## Putative sodium/hydrogen exchanger (PA14_16030), Pseudomonas aeruginosa [A0A0H2ZDV0]

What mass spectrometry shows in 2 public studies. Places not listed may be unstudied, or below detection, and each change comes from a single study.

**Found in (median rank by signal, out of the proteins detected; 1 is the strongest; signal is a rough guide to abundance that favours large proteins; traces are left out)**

- cultured cells — no. 2300 of 4400 (1 study)

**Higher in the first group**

- Pseudomonas aeruginosa PA14 liquid cultures; 10 h vs 1 h of growth: 1.8x (n=4)

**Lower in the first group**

- Pseudomonas aeruginosa UCBPP-PA14 cells in MOPS minimal medium; nutrient-replete growth vs 48 h nitrogen starvation: 2.1x (n=4)